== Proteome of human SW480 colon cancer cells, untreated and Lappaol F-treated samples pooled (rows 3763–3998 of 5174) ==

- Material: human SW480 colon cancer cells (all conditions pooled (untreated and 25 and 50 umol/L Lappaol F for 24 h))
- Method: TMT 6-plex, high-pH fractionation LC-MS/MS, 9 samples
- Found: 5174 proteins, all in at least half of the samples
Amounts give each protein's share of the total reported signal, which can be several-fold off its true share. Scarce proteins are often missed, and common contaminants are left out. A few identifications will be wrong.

3763. Phosphatidylinositol 3-kinase regulatory subunit alpha (PIK3R1) | 39 ppm
3764. Cytohesin-2 (CYTH2/CYTH3/CYTH1) | 39 ppm, found in 6 of 9
3765. G2 and S phase-expressed protein 1 (GTSE1) | 39 ppm
3766. WD repeat-containing protein 47 (WDR47) | 39 ppm
3767. Transcription factor JunB (JUNB) | 39 ppm
3768. 5-oxoprolinase (OPLAH) | 39 ppm
3769. BCAS3 microtubule associated cell migration factor (BCAS3) | 39 ppm, found in 6 of 9
3770. ATP synthase F(0) complex subunit e, mitochondrial (ATP5ME) | 39 ppm
3771. Cyclin-dependent kinase 6 (CDK6) | 39 ppm
3772. Wolframin (WFS1) | 39 ppm
3773. Ubiquitin-conjugating enzyme E2 variant 1 (UBE2V1) | 39 ppm
3774. Protein GOLM2 (GOLM2) | 39 ppm
3775. Vacuolar protein sorting-associated protein 33A (VPS33A) | 39 ppm
3776. Ceramide synthase 6 (CERS6/CERS5) | 39 ppm
3777. Arginine/serine-rich protein PNISR (PNISR) | 39 ppm
3778. Protein NOXP20 (FAM114A1) | 39 ppm
3779. Nuclear nucleic acid-binding protein C1D (C1D) | 39 ppm
3780. Rho guanine nucleotide exchange factor 11 (ARHGEF11) | 39 ppm
3781. GPI-anchor transamidase (PIGK) | 39 ppm
3782. Frizzled-6 (FZD6) | 39 ppm
3783. NF-kappa-B inhibitor-interacting Ras-like protein 1 (NKIRAS1) | 39 ppm, found in 6 of 9
3784. Microtubule cross-linking factor 1 (MTCL1) | 39 ppm, found in 6 of 9
3785. Histone-lysine N-methyltransferase NSD2 (NSD2) | 39 ppm
3786. Leucine-rich repeat-containing protein 58 (LRRC58) | 39 ppm
3787. C2 domain-containing protein 5 (C2CD5) | 39 ppm
3788. Protein PRR14L (PRR14L) | 39 ppm
3789. Katanin p60 ATPase-containing subunit A1 (KATNA1) | 39 ppm
3790. Ester hydrolase C11orf54 (C11orf54) | 39 ppm
3791. RAC-beta serine/threonine-protein kinase (AKT2) | 39 ppm, found in 6 of 9
3792. Ral GTPase-activating protein subunit alpha-1 (RALGAPA1) | 39 ppm
3793. PABIR family member 2 (PABIR2) | 39 ppm
3794. Phosducin-like protein (PDCL) | 39 ppm
3795. Small nuclear ribonucleoprotein Sm D1 (SNRPD1) | 39 ppm
3796. N-sulphoglucosamine sulphohydrolase (SGSH) | 39 ppm
3797. Interleukin-18 (IL18) | 39 ppm, found in 6 of 9
3798. Bifunctional 3'-phosphoadenosine 5'-phosphosulfate synthase 2 (PAPSS2) | 39 ppm
3799. Target of Myb1 membrane trafficking protein (TOM1) | 39 ppm
3800. MHC class II regulatory factor RFX1 (RFX1) | 39 ppm
3801. Cytochrome b-c1 complex subunit 8 (UQCRQ) | 38 ppm
3802. Protein DPCD (DPCD) | 38 ppm
3803. Zinc finger and BTB domain-containing protein 21 (ZBTB21) | 38 ppm
3804. Cysteine-rich PDZ-binding protein (CRIPT) | 38 ppm
3805. Ferritin heavy chain (FTH1) | 38 ppm
3806. MAP kinase-activated protein kinase 2 (MAPKAPK2) | 38 ppm
3807. KAT8 regulatory NSL complex subunit 3 (KANSL3) | 38 ppm, found in 6 of 9
3808. General transcription factor 3C polypeptide 3 (GTF3C3) | 38 ppm
3809. Protein Mis18-alpha (MIS18A) | 38 ppm
3810. Phosphatidylinositol-3-phosphate phosphatase MTMR1 (MTMR1) | 38 ppm
3811. RNA-binding protein PNO1 (PNO1) | 38 ppm
3812. Breakpoint cluster region protein (BCR) | 38 ppm
3813. Baculoviral IAP repeat-containing protein 2 (BIRC2) | 38 ppm, found in 6 of 9
3814. Triple functional domain protein (TRIO) | 38 ppm
3815. Histone-lysine N-methyltransferase NSD3 (NSD3) | 38 ppm, found in 6 of 9
3816. Serine/threonine-protein kinase Nek7 (NEK7) | 38 ppm
3817. GRIP and coiled-coil domain-containing protein 2 (GCC2) | 38 ppm, found in 6 of 9
3818. Cytosolic iron-sulfur assembly component 3 (CIAO3) | 38 ppm
3819. Rab5 GDP/GTP exchange factor (RABGEF1) | 38 ppm, found in 6 of 9
3820. Acetyl-coenzyme A synthetase, cytoplasmic (ACSS2) | 38 ppm, found in 6 of 9
3821. Dehydrogenase/reductase SDR family member 7B (DHRS7B) | 38 ppm
3822. Pre-mRNA-splicing factor SYF2 (SYF2) | 38 ppm
3823. Transmembrane 9 superfamily member 1 (TM9SF1) | 38 ppm
3824. BTB/POZ domain-containing protein KCTD3 (KCTD3) | 38 ppm
3825. Endothelin-converting enzyme 1 (ECE1) | 38 ppm
3826. Transcription initiation factor TFIID subunit 2 (TAF2) | 38 ppm
3827. Dolichyl-diphosphooligosaccharide--protein glycosyltransferase subunit DAD1 (DAD1) | 38 ppm
3828. Transcription termination factor 3, mitochondrial (MTERF3) | 38 ppm
3829. Vesicle transport through interaction with t-SNAREs homolog 1A (VTI1A) | 37 ppm
3830. Elongator complex protein 6 (ELP6) | 37 ppm, found in 6 of 9
3831. Endoribonuclease Dicer (DICER1) | 37 ppm
3832. Protein PAT1 homolog 1 (PATL1) | 37 ppm, found in 6 of 9
3833. Serum response factor-binding protein 1 (SRFBP1) | 37 ppm
3834. Pseudouridine-5'-phosphatase (PUDP) | 37 ppm
3835. Pseudouridylate synthase TRUB1 (TRUB1) | 37 ppm
3836. rRNA-processing protein FCF1 homolog (FCF1) | 37 ppm
3837. Phosphomevalonate kinase (PMVK) | 37 ppm
3838. UPF0449 protein C19orf25 (C19orf25) | 37 ppm
3839. Leucine-rich repeat-containing protein 14 (LRRC14) | 37 ppm, found in 6 of 9
3840. StAR-related lipid transfer protein 7, mitochondrial (STARD7) | 37 ppm
3841. Spermatogenesis-defective protein 39 homolog (VIPAS39) | 37 ppm
3842. Zinc finger HIT domain-containing protein 3 (ZNHIT3) | 37 ppm, found in 6 of 9
3843. Serine/threonine-protein kinase TAO3 (TAOK3) | 37 ppm
3844. Proteasome assembly chaperone 1 (PSMG1) | 37 ppm, found in 6 of 9
3845. Delta-aminolevulinic acid dehydratase (ALAD) | 37 ppm
3846. Guanylate kinase (GUK1) | 37 ppm
3847. GTPase HRas (HRAS) | 37 ppm, found in 6 of 9
3848. Myelin basic protein (MBP) | 37 ppm
3849. TATA-box-binding protein (TBP/TBPL2) | 37 ppm, found in 6 of 9
3850. Large ribosomal subunit protein uL10m (MRPL10) | 37 ppm
3851. Zinc finger protein with KRAB and SCAN domains 1 (ZKSCAN1) | 37 ppm, found in 6 of 9
3852. Nuclear transcription factor Y subunit beta (NFYB) | 37 ppm
3853. DNA-directed RNA polymerase II subunit RPB7 (POLR2G) | 37 ppm, found in 6 of 9
3854. Serine/threonine-protein phosphatase 6 regulatory subunit 2 (PPP6R2) | 37 ppm
3855. Palmitoyltransferase ZDHHC20 (ZDHHC20) | 37 ppm, found in 6 of 9
3856. Biogenesis of lysosome-related organelles complex 1 subunit 3 (BLOC1S3) | 37 ppm
3857. SUN domain-containing protein 2 (SUN2) | 37 ppm
3858. Phosphatidylinositol 5-phosphate 4-kinase type-2 beta (PIP4K2B) | 37 ppm, found in 6 of 9
3859. ADP-ribose glycohydrolase OARD1 (OARD1) | 37 ppm
3860. Transcriptional enhancer factor TEF-1 (TEAD1/TEAD4/TEAD3/…) | 37 ppm
3861. Exocyst complex component 1 (EXOC1) | 37 ppm
3862. Serine/threonine-protein kinase RIO3 (RIOK3) | 37 ppm
3863. Monoacylglycerol lipase ABHD2 (ABHD2) | 37 ppm
3864. Exocyst complex component 4 (EXOC4) | 37 ppm
3865. Mannose-1-phosphate guanylyltransferase regulatory subunit alpha (GMPPA) | 37 ppm
3866. ER membrane protein complex subunit 4 (EMC4) | 37 ppm
3867. Microtubule nucleation factor SSNA1 (SSNA1) | 37 ppm
3868. Aftiphilin (AFTPH) | 37 ppm
3869. Dehydrogenase/reductase SDR family member 4 (DHRS4/DHRS4L1) | 37 ppm, found in 6 of 9
3870. Calcium/calmodulin-dependent protein kinase kinase 2 (CAMKK2) | 37 ppm
3871. Zinc finger protein 428 (ZNF428) | 37 ppm
3872. Uridine-cytidine kinase-like 1 (UCKL1) | 37 ppm
3873. Cyclin-D1-binding protein 1 (CCNDBP1) | 37 ppm
3874. Chitobiosyldiphosphodolichol beta-mannosyltransferase (ALG1) | 37 ppm
3875. Podocalyxin (PODXL) | 37 ppm
3876. WD repeat and coiled-coil-containing protein (WDCP) | 36 ppm
3877. Telomere length regulation protein TEL2 homolog (TELO2) | 36 ppm
3878. Phospholipase D2 (PLD2) | 36 ppm
3879. FAS-associated death domain protein (FADD) | 36 ppm
3880. Cytochrome c oxidase assembly factor 4 homolog, mitochondrial (COA4) | 36 ppm
3881. Spindlin-1 (SPIN1) | 36 ppm
3882. 60S ribosome subunit biogenesis protein NIP7 homolog (NIP7) | 36 ppm
3883. Integrin beta-5 (ITGB5) | 36 ppm
3884. Argininosuccinate synthase (ASS1) | 36 ppm
3885. PTB domain-containing engulfment adapter protein 1 (GULP1) | 36 ppm
3886. Renin receptor (ATP6AP2) | 36 ppm
3887. Beta-mannosidase (MANBA) | 36 ppm
3888. Protein phosphatase 1 regulatory subunit 21 (PPP1R21) | 36 ppm
3889. Acyl-CoA dehydrogenase family member 10 (ACAD10) | 36 ppm, found in 6 of 9
3890. V-type proton ATPase 116 kDa subunit a 2 (ATP6V0A2) | 36 ppm
3891. Protein cholesin (CHLSN) | 36 ppm
3892. Exosome complex component RRP41 (EXOSC4) | 36 ppm
3893. Epsin-2 (EPN2) | 36 ppm
3894. Mediator of RNA polymerase II transcription subunit 1 (MED1) | 36 ppm, found in 6 of 9
3895. EKC/KEOPS complex subunit GON7 (GON7) | 36 ppm
3896. Cell division cycle 7-related protein kinase (CDC7) | 36 ppm
3897. NEDD4-like E3 ubiquitin-protein ligase WWP2 (WWP2) | 36 ppm
3898. Rabenosyn-5 (RBSN) | 36 ppm, found in 6 of 9
3899. Polyamine-modulated factor 1 (PMF1) | 36 ppm, found in 6 of 9
3900. Proteasome assembly chaperone 3 (PSMG3) | 36 ppm
3901. Frataxin, mitochondrial (FXN) | 36 ppm, found in 6 of 9
3902. Translation initiation factor eIF2B subunit epsilon (EIF2B5) | 36 ppm
3903. Intron Large complex component GCFC2 (GCFC2) | 36 ppm
3904. Protein mono-ADP-ribosyltransferase PARP14 (PARP14) | 36 ppm, found in 6 of 9
3905. Trafficking protein particle complex subunit 6B (TRAPPC6B) | 36 ppm, found in 6 of 9
3906. Striatin-interacting protein 1 (STRIP1) | 36 ppm
3907. Protein zwilch homolog (ZWILCH) | 36 ppm
3908. Spectrin beta chain, non-erythrocytic 2 (SPTBN2) | 36 ppm
3909. Tetratricopeptide repeat protein 5 (TTC5) | 36 ppm, found in 6 of 9
3910. LysM and putative peptidoglycan-binding domain-containing protein 2 (LYSMD2) | 36 ppm, found in 6 of 9
3911. Nibrin (NBN) | 35 ppm, found in 6 of 9
3912. Adenosine 5'-monophosphoramidase HINT3 (HINT3) | 35 ppm
3913. Kelch-like protein 9 (KLHL9/KLHL13) | 35 ppm
3914. Suppressor APC domain-containing protein 2 (SAPCD2) | 35 ppm
3915. Bromodomain-containing protein 8 (BRD8) | 35 ppm, found in 6 of 9
3916. E3 ubiquitin-protein ligase RNF25 (RNF25) | 35 ppm
3917. Large ribosomal subunit protein mL65 (MRPS30) | 35 ppm, found in 6 of 9
3918. Erbin (ERBIN) | 35 ppm
3919. Amyloid beta precursor like protein 2 (APLP2) | 35 ppm
3920. Receptor expression-enhancing protein 6 (REEP6) | 35 ppm
3921. Stromal interaction molecule 2 (STIM2) | 35 ppm, found in 6 of 9
3922. Transcription termination factor 2 (TTF2) | 35 ppm
3923. 26S proteasome non-ATPase regulatory subunit 10 (PSMD10) | 35 ppm
3924. Biogenesis of lysosome-related organelles complex 1 subunit 1 (BLOC1S1) | 35 ppm
3925. Cilia- and flagella-associated protein 36 (CFAP36) | 35 ppm, found in 6 of 9
3926. WW domain-containing adapter protein with coiled-coil (WAC) | 35 ppm
3927. Negative elongation factor E (NELFE) | 35 ppm
3928. Retinal rod rhodopsin-sensitive cGMP 3',5'-cyclic phosphodiesterase subunit delta (PDE6D) | 35 ppm
3929. FYVE, RhoGEF and PH domain-containing protein 4 (FGD4) | 35 ppm
3930. Lysine-specific demethylase 4A (KDM4A) | 35 ppm, found in 6 of 9
3931. WD repeat-containing protein 55 (WDR55) | 35 ppm
3932. Acetyl-coenzyme A transporter 1 (SLC33A1) | 35 ppm
3933. Tudor domain-containing protein 7 (TDRD7) | 35 ppm, found in 6 of 9
3934. Ubiquitin-conjugating enzyme E2 R1 (CDC34) | 35 ppm
3935. Integrator complex subunit 11 (INTS11) | 35 ppm
3936. Protein-lysine N-trimethyltransferase SMYD5 (SMYD5) | 35 ppm
3937. Trafficking protein particle complex subunit 8 (TRAPPC8) | 35 ppm, found in 6 of 9
3938. Dehydrogenase/reductase SDR family member 1 (DHRS1) | 35 ppm
3939. Centromere protein C (CENPC) | 35 ppm
3940. Inositol polyphosphate-4-phosphatase type I A (INPP4A) | 35 ppm
3941. 4-aminobutyrate aminotransferase, mitochondrial (ABAT) | 35 ppm, found in 6 of 9
3942. Heparan sulfate 2-O-sulfotransferase 1 (HS2ST1) | 35 ppm
3943. Cell adhesion molecule 4 (CADM4) | 35 ppm
3944. Oxidation resistance protein 1 (OXR1) | 35 ppm, found in 6 of 9
3945. SH3 domain-binding protein 4 (SH3BP4) | 35 ppm
3946. Ubiquitin-conjugating enzyme E2 R2 (UBE2R2) | 35 ppm
3947. Kinesin-like protein KIF13B (KIF13B) | 35 ppm
3948. Dysbindin (DTNBP1) | 35 ppm
3949. Epidermal growth factor-like protein 7 (EGFL7) | 35 ppm
3950. DnaJ homolog subfamily C member 21 (DNAJC21) | 34 ppm
3951. Intracellular hyaluronan-binding protein 4 (HABP4) | 34 ppm
3952. Prolyl 3-hydroxylase 3 (P3H3) | 34 ppm
3953. CCR4-NOT transcription complex subunit 4 (CNOT4) | 34 ppm
3954. RNA-binding protein 47 (RBM47) | 34 ppm
3955. Fumarylacetoacetase (FAH) | 34 ppm, found in 6 of 9
3956. TELO2-interacting protein 2 (TTI2) | 34 ppm
3957. Protein dpy-30 homolog (DPY30) | 34 ppm
3958. Origin recognition complex subunit 2 (ORC2) | 34 ppm, found in 6 of 9
3959. COMM domain-containing protein 6 (COMMD6) | 34 ppm
3960. Ubiquitin-like protein 5 (UBL5) | 34 ppm
3961. TELO2-interacting protein 1 homolog (TTI1) | 34 ppm, found in 6 of 9
3962. MICOS complex subunit MIC27 (APOOL) | 34 ppm
3963. RalA-binding protein 1 (RALBP1) | 34 ppm
3964. Activating signal cointegrator 1 complex subunit 1 (ASCC1) | 34 ppm, found in 6 of 9
3965. Beta-2-microglobulin (B2M) | 34 ppm, found in 6 of 9
3966. Zinc finger MIZ domain-containing protein 1 (ZMIZ1) | 34 ppm
3967. CCA tRNA nucleotidyltransferase 1, mitochondrial (TRNT1) | 34 ppm
3968. WD repeat and FYVE domain-containing protein 1 (WDFY1) | 34 ppm, found in 6 of 9
3969. Chondroitin sulfate glucuronyltransferase (CHPF2) | 34 ppm
3970. ATPase MORC2 (MORC2) | 34 ppm
3971. Ribosome-releasing factor 2, mitochondrial (GFM2) | 34 ppm
3972. Disintegrin and metalloproteinase domain-containing protein 17 (ADAM17) | 34 ppm
3973. Di-N-acetylchitobiase (CTBS) | 34 ppm
3974. Ubiquitin-conjugating enzyme E2 E1 (UBE2E1) | 34 ppm, found in 6 of 9
3975. Cystathionine gamma-lyase (CTH) | 34 ppm, found in 6 of 9
3976. Ephrin type-B receptor 4 (EPHB4/EPHB3) | 34 ppm
3977. Exportin-6 (XPO6) | 34 ppm
3978. Cap-specific mRNA (nucleoside-2'-O-)-methyltransferase 2 (CMTR2) | 34 ppm, found in 6 of 9
3979. Signal-induced proliferation-associated protein 1 (SIPA1) | 34 ppm
3980. MICOS complex subunit MIC13 (MICOS13) | 34 ppm
3981. Glutamate-rich protein 5 (ERICH5) | 34 ppm
3982. Atypical kinase COQ8B, mitochondrial (COQ8B) | 34 ppm
3983. Alanine aminotransferase 2 (GPT2) | 34 ppm
3984. Vitamin K epoxide reductase complex subunit 1-like protein 1 (VKORC1L1) | 34 ppm
3985. Mitochondrial assembly of ribosomal large subunit protein 1 (MALSU1) | 34 ppm
3986. Tetratricopeptide repeat protein 27 (TTC27) | 34 ppm
3987. FAST kinase domain-containing protein 1, mitochondrial (FASTKD1) | 34 ppm
3988. High affinity cationic amino acid transporter 1 (SLC7A1) | 34 ppm
3989. Growth factor receptor-bound protein 10 (GRB10) | 34 ppm, found in 6 of 9
3990. Guanine nucleotide-binding protein G(I)/G(S)/G(O) subunit gamma-10 (GNG10) | 34 ppm
3991. TBC1 domain family member 5 (TBC1D5) | 34 ppm
3992. Inner centromere protein (INCENP) | 34 ppm
3993. Major prion protein (PRNP) | 33 ppm
3994. Serine/threonine-protein kinase 32C (STK32C) | 33 ppm
3995. PRA1 family protein 3 (ARL6IP5) | 33 ppm
3996. Protein FAM76A (FAM76A) | 33 ppm, found in 6 of 9
3997. Oxysterol-binding protein-related protein 5 (OSBPL5) | 33 ppm
3998. Queuine tRNA-ribosyltransferase catalytic subunit 1 (QTRT1) | 33 ppm